**F21D5.5 Uncharacterized protein F21D5.5 in Caenorhabditis elegans**

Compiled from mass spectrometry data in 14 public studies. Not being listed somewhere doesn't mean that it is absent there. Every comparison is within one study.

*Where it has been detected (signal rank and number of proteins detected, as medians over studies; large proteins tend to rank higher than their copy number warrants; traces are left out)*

- whole animal  #2700 of 5500 (2 studies, 2600 to 2800)
- young adult  #2700 of 5200 (2 studies, 2500 to 2800)
- whole organism  #2500 of 4500 (4 studies, 2100 to 3000)
- whole body  #3100 of 5200 (3 studies, 3000 to 3400)
- L4 larva  #3700 of 6000 (1 study)

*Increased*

- whole adult C. elegans worms; day 15 vs day 1 of adulthood, wild type: 1.9× (n=4)

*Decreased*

- whole Caenorhabditis elegans worms; ufd-3 mutant vs wild type: 1.8× (n=3)
- insoluble fraction of lysate from non-synchronized hsp-17 deletion Caenorhabditis elegans heated at 37 °C; added Sip1 vs no added chaperone: 2× (n=4)